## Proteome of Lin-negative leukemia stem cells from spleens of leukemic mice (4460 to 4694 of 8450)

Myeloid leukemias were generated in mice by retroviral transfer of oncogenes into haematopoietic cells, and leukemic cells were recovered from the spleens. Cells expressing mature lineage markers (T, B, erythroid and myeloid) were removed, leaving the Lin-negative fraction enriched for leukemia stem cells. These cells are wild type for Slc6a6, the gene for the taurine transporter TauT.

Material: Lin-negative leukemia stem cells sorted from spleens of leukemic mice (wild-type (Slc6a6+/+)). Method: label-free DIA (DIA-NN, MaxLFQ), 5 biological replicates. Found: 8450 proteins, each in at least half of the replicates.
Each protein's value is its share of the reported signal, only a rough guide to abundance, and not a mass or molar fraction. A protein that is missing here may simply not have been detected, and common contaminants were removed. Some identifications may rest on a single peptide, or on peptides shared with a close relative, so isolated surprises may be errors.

gene	description	abundance (ppm)
Rbis	Ribosomal biogenesis factor	26
Cds2	Phosphatidate cytidylyltransferase 2	26
Mgme1	Mitochondrial genome maintenance exonuclease 1	26
Csnk1g1	Casein kinase I isoform gamma-1	26
Galnt2	Polypeptide N-acetylgalactosaminyltransferase 2	26
Dym	Dymeclin	26
Cep41	Centrosomal protein of 41 kDa	26
Limk2	LIM domain kinase 2	26
Mvd	Diphosphomevalonate decarboxylase	26
Hdc	Histidine decarboxylase	26
Pip4p2	Type 2 phosphatidylinositol 4,5-bisphosphate 4-phosphatase	26
Ark2n	Protein ARK2N	26
Abhd4	(Lyso)-N-acylphosphatidylethanolamine lipase	26
Atp8a1	Phospholipid-transporting ATPase IA	26
Ppp2r5e	Serine/threonine-protein phosphatase 2A 56 kDa regulatory subunit epsilon isoform	26
Pphln1	Periphilin-1	26
Ubash3a	Ubiquitin-associated and SH3 domain-containing protein A	25
Commd3	COMM domain-containing protein 3	25
Ormdl1	ORM1-like protein 1	25
Psmg4	Proteasome assembly chaperone 4	25
Glipr1	Glioma pathogenesis-related protein 1	25
Rps6kb2	Ribosomal protein S6 kinase beta-2	25
Tpcn2	Two pore channel protein 2	25
Wdr45	WD repeat domain phosphoinositide-interacting protein 4	25
Timm29	Mitochondrial import inner membrane translocase subunit Tim29	25
Pik3cb	Phosphatidylinositol 4,5-bisphosphate 3-kinase catalytic subunit beta isoform	25
Smg6	Telomerase-binding protein EST1A	25
Tbc1d17	TBC1 domain family member 17	25
Patz1	POZ (BTB) and AT hook-containing zinc finger 1	25
Terf2ip	Telomeric repeat-binding factor 2-interacting protein 1	25
Tatdn1	Deoxyribonuclease TATDN1	25
Havcr2	Hepatitis A virus cellular receptor 2 homolog	25
Abr	Active breakpoint cluster region-related protein	25
Pisd	Phosphatidylserine decarboxylase proenzyme, mitochondrial	25
Mtss1	Protein MTSS 1	25
Mlf2	Myeloid leukemia factor 2	25
Plxnc1	Plexin-C1	25
Ikbkg	NF-kappa-B essential modulator	25
Gpn3	GPN-loop GTPase 3	25
Gba2	Non-lysosomal glucosylceramidase	25
Vamp4	Vesicle-associated membrane protein 4	25
Hacd2	Very-long-chain (3R)-3-hydroxyacyl-CoA dehydratase 2	25
Chchd7	Coiled-coil-helix-coiled-coil-helix domain-containing protein 7	25
Ptpn23	Tyrosine-protein phosphatase non-receptor type 23	25
Cnot6l	CCR4-NOT transcription complex subunit 6-like	25
Parp10	Protein mono-ADP-ribosyltransferase PARP10	25
Plpp6	Polyisoprenoid diphosphate/phosphate phosphohydrolase PLPP6	25
Ndufb8	NADH dehydrogenase [ubiquinone] 1 beta subcomplex subunit 8, mitochondrial	25
Smg1	Serine/threonine-protein kinase SMG1	25
Srcap	Snf2-related CREBBP activator protein	25
Kiaa2013	Uncharacterized protein KIAA2013	25
Pex5	Peroxisomal targeting signal 1 receptor	25
Tbc1d9b	TBC1 domain family member 9B	25
Stx12	Syntaxin-12	25
Srfbp1	Serum response factor-binding protein 1	25
Coa6	Cytochrome c oxidase assembly factor 6 homolog	25
Aplf	Aprataxin and PNK-like factor	25
Araf	Serine/threonine-protein kinase A-Raf	25
Tmem9b	Transmembrane protein 9B	25
Elp5	Elongator complex protein 5	25
Znf346	Zinc finger protein 346	25
Usp34	Ubiquitin carboxyl-terminal hydrolase 34	25
Hdhd5	Haloacid dehalogenase-like hydrolase domain-containing 5	25
Kcmf1	E3 ubiquitin-protein ligase KCMF1	25
Foxk2	Forkhead box protein K2	25
Vps52	Vacuolar protein sorting-associated protein 52 homolog	25
Cnnm4	Metal transporter CNNM4	25
Abcb8	Mitochondrial potassium channel ATP-binding subunit	25
Plbd2	Putative phospholipase B-like 2	25
Rdh13	Retinol dehydrogenase 13	25
Ttc9c	Tetratricopeptide repeat protein 9C	25
Siae	Sialate O-acetylesterase	25
Dennd4c	DENN domain-containing protein 4C	25
4930522L14Rik	RIKEN cDNA 4930522L14 gene	25
Chchd1	Small ribosomal subunit protein mS37	25
Scamp1	Secretory carrier-associated membrane protein 1	25
Becn1	Beclin-1	25
Vps72	Vacuolar protein sorting-associated protein 72 homolog	25
Prmt6	Protein arginine N-methyltransferase 6	25
Dctn6	Dynactin subunit 6	25
Fgd4	FYVE, RhoGEF and PH domain-containing protein 4	25
Vps33a	Vacuolar protein sorting-associated protein 33A	25
Dpp7	Dipeptidyl peptidase 2	25
Epb41l2	Band 4.1-like protein 2	25
Vti1a	Vesicle transport through interaction with t-SNAREs homolog 1A	25
Strn4	Striatin-4	25
Naa30	N-alpha-acetyltransferase 30	25
Arid3a	AT-rich interactive domain-containing protein 3A	25
Xpc	DNA repair protein complementing XP-C cells homolog	25
Tyk2	Non-receptor tyrosine-protein kinase TYK2	25
Kmt2b	Histone-lysine N-methyltransferase 2B	25
Rad1	Cell cycle checkpoint protein RAD1	25
Hagh	Hydroxyacylglutathione hydrolase, mitochondrial	25
Sphk1	Sphingosine kinase 1	25
Atf2	Cyclic AMP-dependent transcription factor ATF-2	25
Adck1	AarF domain-containing protein kinase 1	25
Smyd3	Histone-lysine N-methyltransferase SMYD3	25
Mtmr2	Phosphatidylinositol-3,5-bisphosphate 3-phosphatase MTMR2	25
Rfesd	Rieske domain-containing protein	25
Cdca2	Cell division cycle-associated protein 2	25
Cnep1r1	Nuclear envelope phosphatase-regulatory subunit 1	25
Ikzf5	Zinc finger protein Pegasus	25
Mtmr9	Myotubularin-related protein 9	25
Dhps	Deoxyhypusine synthase	25
Pten	Phosphatidylinositol 3,4,5-trisphosphate 3-phosphatase and dual-specificity protein phosphatase PTEN	25
Dyrk1a	Dual specificity tyrosine-phosphorylation-regulated kinase 1A	25
Tpcn1	Two pore calcium channel protein 1	25
Hspbap1	HSPB1-associated protein 1	25
Ripor2	Rho family-interacting cell polarization regulator 2	25
Tnxb	Tenascin XB	24
Ubap1	Ubiquitin-associated protein 1	24
Rp2	Protein XRP2	24
Kif20b	Kinesin-like protein KIF20B	24
Msmo1	Methylsterol monooxygenase 1	24
Slc30a6	Zinc transporter 6	24
Coq5	2-methoxy-6-polyprenyl-1,4-benzoquinol methylase, mitochondrial	24
P4ha1	Prolyl 4-hydroxylase subunit alpha-1	24
Phf8	Histone lysine demethylase PHF8	24
Hook3	Protein Hook homolog 3	24
Mob3c	MOB kinase activator 3C	24
Mios	GATOR2 complex protein MIOS	24
Sirt5	NAD-dependent protein deacylase sirtuin-5, mitochondrial	24
Sharpin	Sharpin	24
Ube2c	Ubiquitin-conjugating enzyme E2 C	24
Angel2	Protein angel homolog 2	24
Trim21	E3 ubiquitin-protein ligase TRIM21	24
Adcy7	Adenylate cyclase type 7	24
Stard7	StAR-related lipid transfer protein 7, mitochondrial	24
Mprip	Myosin phosphatase Rho-interacting protein	24
Mfn2	Mitofusin-2	24
Qrsl1	Glutamyl-tRNA(Gln) amidotransferase subunit A, mitochondrial	24
Shfl	Shiftless antiviral inhibitor of ribosomal frameshifting protein homolog	24
Mbd1	Methyl-CpG-binding domain protein 1	24
Dennd1a	DENN domain-containing protein 1A	24
Slc31a1	High affinity copper uptake protein 1	24
Rsrc1	Serine/Arginine-related protein 53	24
Acbd5	Acyl-CoA-binding domain-containing protein 5	24
Iah1	Isoamyl acetate-hydrolyzing esterase 1 homolog	24
Cryzl1	Quinone oxidoreductase-like protein 1	24
Tnip1	TNFAIP3-interacting protein 1	24
Tdrd3	Tudor domain-containing protein 3	24
Atpaf1	ATP synthase mitochondrial F1 complex assembly factor 1	24
Vps4a	Vacuolar protein sorting-associated protein 4A	24
Entpd6	Ectonucleoside triphosphate diphosphohydrolase 6	24
Rxrb	Retinoic acid receptor RXR-beta	24
Csgalnact2	Chondroitin sulfate N-acetylgalactosaminyltransferase 2	24
Crebbp	Histone lysine acetyltransferase CREBBP	24
Fhl3	Four and a half LIM domains protein 3	24
Ccdc97	Coiled-coil domain-containing protein 97	24
Nfya	Nuclear transcription factor Y subunit alpha	24
Asap1	Arf-GAP with SH3 domain, ANK repeat and PH domain-containing protein 1	24
C3	Complement C3	24
Eml3	Echinoderm microtubule-associated protein-like 3	24
Chkb	Choline/ethanolamine kinase	24
Frmd8	FERM domain-containing protein 8	24
Fes	Tyrosine-protein kinase Fes/Fps	24
Rpap1	RNA polymerase II-associated protein 1	24
Mylk	Myosin light chain kinase, smooth muscle	24
Mapk7	Mitogen-activated protein kinase 7	24
Mcl1	Induced myeloid leukemia cell differentiation protein Mcl-1 homolog	24
Ptpn18	Tyrosine-protein phosphatase non-receptor type 18	24
Gde1	Glycerophosphodiester phosphodiesterase 1	24
Jtb	Protein JTB	24
Bcl2l1	Bcl-2-like protein 1	24
Cybb	NADPH oxidase 2	24
Cactin	Splicing factor Cactin	24
Niban2	Protein Niban 2	24
Tnrc6a	Trinucleotide repeat-containing gene 6A protein	24
Q9CWU4	UPF0690 protein C1orf52 homolog	24
Mon2	Protein MON2 homolog	24
Get1	Guided entry of tail-anchored proteins factor 1	24
Prr12	Proline-rich protein 12	24
Tada3	Transcriptional adapter 3	24
Tent2	Poly(A) RNA polymerase GLD2	24
Ccdc117	Coiled-coil domain-containing protein 117	24
Pitpnc1	Cytoplasmic phosphatidylinositol transfer protein 1	24
Dhdh	Trans-1,2-dihydrobenzene-1,2-diol dehydrogenase	24
Mtfr2	Mitochondrial fission regulator 2	24
Zzef1	Zinc finger ZZ-type and EF-hand domain-containing protein 1	24
Nt5dc3	5'-nucleotidase domain-containing protein 3	24
Nktr	NK-tumor recognition protein	24
Ldlr	Low-density lipoprotein receptor	24
Ehbp1l1	EH domain-binding protein 1-like protein 1	24
Nlrp6	NACHT, LRR and PYD domains-containing protein 6	24
Fbxo38	F-box only protein 38	24
Mtg1	Mitochondrial ribosome-associated GTPase 1	24
Abhd17a	Alpha/beta hydrolase domain-containing protein 17A	24
Opa3	Optic atrophy 3 protein homolog	24
Hgsnat	Heparan-alpha-glucosaminide N-acetyltransferase	24
Elf2	ETS-related transcription factor Elf-2	24
Znf22	Zinc finger protein 22	24
Dnmt3b	DNA (cytosine-5)-methyltransferase 3B	24
Mlycd	Malonyl-CoA decarboxylase, mitochondrial	24
Arih2	E3 ubiquitin-protein ligase ARIH2	24
Pms1	PMS1 homolog 1, mismatch repair system component	23
Slc39a6	Zinc transporter ZIP6	23
Tmem131l	Transmembrane protein 131-like	23
Ggps1	Geranylgeranyl pyrophosphate synthase	23
Hdac3	Histone deacetylase 3	23
Pcif1	mRNA (2'-O-methyladenosine-N(6)-)-methyltransferase	23
Plcb3	1-phosphatidylinositol 4,5-bisphosphate phosphodiesterase beta-3	23
Syde2	Synapse defective 1, Rho GTPase, homolog 2 (C. elegans)	23
Thap11	THAP domain-containing protein 11	23
Espl1	Separin	23
Pik3r4	Phosphoinositide 3-kinase regulatory subunit 4	23
Kat5	Histone acetyltransferase KAT5	23
Yeats4	YEATS domain-containing protein 4	23
Rad51	DNA repair protein RAD51 homolog 1	23
Parp4	Protein mono-ADP-ribosyltransferase PARP4	23
Ralbp1	RalA-binding protein 1	23
Pnpla6	Patatin-like phospholipase domain-containing protein 6	23
Mettl23	Histone-arginine methyltransferase METTL23	23
Nlrx1	NLR family member X1	23
Dnttip1	Deoxynucleotidyltransferase terminal-interacting protein 1	23
Nfia	Nuclear factor 1 A-type	23
Lrrc20	Leucine-rich repeat-containing protein 20	23
Isca1	Iron-sulfur cluster assembly 1 homolog, mitochondrial	23
Usp8	Ubiquitin carboxyl-terminal hydrolase 8	23
Cnot7	CCR4-NOT transcription complex subunit 7	23
Trim12c	Tripartite motif-containing 12C	23
Rhof	Rho-related GTP-binding protein RhoF	23
Iba57	Iron-sulfur cluster assembly factor IBA57, mitochondrial	23
Trim24	Transcription intermediary factor 1-alpha	23
Chm	Rab proteins geranylgeranyltransferase component A 1	23
Vps45	Vacuolar protein sorting-associated protein 45	23
Pdcd1	Programmed cell death protein 1	23
Epg5	Ectopic P granules protein 5 homolog	23
Arhgap10	Rho GTPase-activating protein 10	23
Cyb561a3	Lysosomal membrane ascorbate-dependent ferrireductase CYB561A3	23
Rabepk	Rab9 effector protein with kelch motifs	23
Engase	Cytosolic endo-beta-N-acetylglucosaminidase	23
Q6PIU9	Uncharacterized protein FLJ45252 homolog	23
Atp7b	Copper-transporting ATPase 2	23
Slc38a10	Solute carrier family 38 member 10	23
Smg9	Nonsense-mediated mRNA decay factor SMG9	23